Title: Putative transcriptional regulator, LysR family (PA14_40440) in Pseudomonas aeruginosa

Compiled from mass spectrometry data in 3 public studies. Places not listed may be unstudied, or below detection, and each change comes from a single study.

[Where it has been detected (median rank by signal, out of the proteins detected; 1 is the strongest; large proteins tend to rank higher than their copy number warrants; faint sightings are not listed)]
* cultured cells — #1500 of 3600 (2 studies, 1300 to 1700)

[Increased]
* 6 h vs 1 h of growth [Pseudomonas aeruginosa PA14 liquid cultures]: 1.6× (n=4)
* 10 h vs 1 h of growth [Pseudomonas aeruginosa PA14 liquid cultures]: 1.6× (n=4)

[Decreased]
* nutrient-replete growth vs 48 h nitrogen starvation [Pseudomonas aeruginosa UCBPP-PA14 cells in MOPS minimal medium]: 1.7× (n=4)